# Serine/threonine-protein phosphatase PP2A-2 catalytic subunit (PP2A2), Arabidopsis thaliana [Q07098]

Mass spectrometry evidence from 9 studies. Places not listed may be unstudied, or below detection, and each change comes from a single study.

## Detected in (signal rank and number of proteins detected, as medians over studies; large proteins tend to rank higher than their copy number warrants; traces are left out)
* cell suspension culture — rank 1700 of 4800 (1 study)
* root — rank 2200 of 6600 (3 studies, 2100 to 3600)
* leaf epidermis (Arabidopsis thaliana with Fusarium graminearum) — rank 1700 of 3600 (1 study)
* whole plant — rank 2600 of 4600 (3 studies, 2500 to 2700)
* shoot — rank 3300 of 6100 (2 studies, 2900 to 3700)
* seed — rank 4900 of 7800 (1 study)

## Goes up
* Arabidopsis thaliana plants; carbon starvation vs control with carbon, in atg7 knockout: 3.3x (n=4)

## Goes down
* Arabidopsis thaliana plants; carbon starvation vs control with carbon, in atg8 nine-gene mutant: 2.5x (n=4)